# acpP – Acyl carrier protein, Escherichia coli [P0A6A8]

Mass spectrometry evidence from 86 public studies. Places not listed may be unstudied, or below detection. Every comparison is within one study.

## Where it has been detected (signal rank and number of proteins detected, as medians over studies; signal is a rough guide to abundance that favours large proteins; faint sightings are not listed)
- cultured cells (Escherichia coli with Escherichia virus T7)	#43 of 2700 (1 study)
- cultured cells (Escherichia coli with Escherichia phage hildybeyeler)	#53 of 2400 (1 study)
- adhered cells	#69 of 1000 (1 study)
- biofilm	#110 of 2100 (2 studies, 57 to 170)
- cultured cells	#110 of 1600 (69 studies, middle half 55 to 270)
- cultured cells (Escherichia coli with Eggerthella lenta)	#140 of 1300 (1 study)
- cultured cells (Escherichia coli with Piromyces finnis)	#220 of 1600 (1 study)
- SNU-C5 cells (Homo sapiens with Escherichia coli)	#3700 of 9100 (1 study)

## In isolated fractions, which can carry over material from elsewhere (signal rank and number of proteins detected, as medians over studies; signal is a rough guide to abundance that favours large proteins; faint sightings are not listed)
- cultured cells, insoluble fraction	#24 of 1900 (3 studies, 21 to 70)
- cultured cells, cell surface	#74 of 700 (1 study)
- cultured cells, ribosomes	#68 of 460 (2 studies, 68 to 69)
- cultured cells, soluble fraction	#220 of 2100 (1 study)
- cultured cells, Tris-soluble fraction	#140 of 830 (1 study)
- cultured cells, membranes	#230 of 1300 (1 study)
- cultured cells, 20S particles	#230 of 1100 (1 study)
- cultured cells, 30S ribosomal particles	#250 of 1000 (1 study)
- cultured cells, OOPS interphase	#300 of 1100 (1 study)
- cultured cells, protein aggregates	#540 of 2400 (1 study)
- cultured cells, soluble high molecular weight fraction	#540 of 1800 (1 study)

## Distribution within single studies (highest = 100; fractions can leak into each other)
- fractions of cultured cells: Tris-soluble fraction 100

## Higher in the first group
- Escherichia coli K-12 cells growing in LB; 90 min outgrowth vs stationary phase (0 min): 5.2-fold (n=2)
- extraintestinal pathogenic Escherichia coli strain UTI89 grown in LB to mid-log phase; miaA deletion vs wild type: 1.6-fold (n=3)
- Escherichia coli cells grown in M9 minimal medium; glucose plus casamino acids vs glucose only, strain LY177: 1.6-fold (n=3)
- human SNU-C5 colorectal cancer cells; EPEC-0 infection (2 h) vs uninfected: 7.7-fold (n=2)
- human SNU-C5 colorectal cancer cells; EPEC-1 infection (2 h) vs uninfected: 38-fold (n=2)
- human SNU-C5 colorectal cancer cells; EPEC-2 infection (2 h) vs uninfected: 31-fold (n=2)
- human SNU-C5 colorectal cancer cells; EPEC-1 TirAA infection (2 h) vs uninfected: 44-fold (n=2)

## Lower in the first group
- OOPS interphase (protein-RNA adducts) from UV-cross-linked Escherichia coli cells; RNase digestion vs no RNase: 3-fold (n=4)
- Escherichia coli K-12 MG1655 cultures; 5x rnpA49 amplification vs rnpA49 parent, both at 30 C: 1.4-fold (n=2)
- engineered formatotrophic Escherichia coli K4 strains carrying the mevalonate pathway plasmid; evolved K4Me2 vs K4e parental strain, during mevalonate production: 1.6-fold (n=4)
- engineered fermentation-deficient Escherichia coli CM15 strain expressing the rBOX fatty-alcohol pathway, grown on glucose in M9 medium; evolved clones after 18 rounds of adaptive evolution vs starting unevolved strain: 2.6-fold (n=3)

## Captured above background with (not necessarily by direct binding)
- anti-FLAG pull-downs from Escherichia coli K12 lysate with TEV elution; RpoB-SPA pull-down vs untagged K12 mock pull-down: 2.4-fold (n=3, technical repeats)
- Escherichia coli cultures labelled with lipoic acid probe and enriched on avidin beads; probe 1 (100 µM) vs DMSO: 190-fold (n=4)
- soluble lysate of Escherichia coli on Ni-NTA columns; Resc4 pull-down vs column without bait: 3.8-fold (n=2)

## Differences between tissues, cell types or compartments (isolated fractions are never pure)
- Escherichia coli K-12 MG1655 cells grown in LB to early stationary phase; Tris/Triton X-100-soluble fraction vs Tris-soluble fraction: quantified only in Tris-soluble (n=3)
- Escherichia coli cultured cells; outer membrane vesicles vs parent whole bacteria: 28-fold lower (n=3)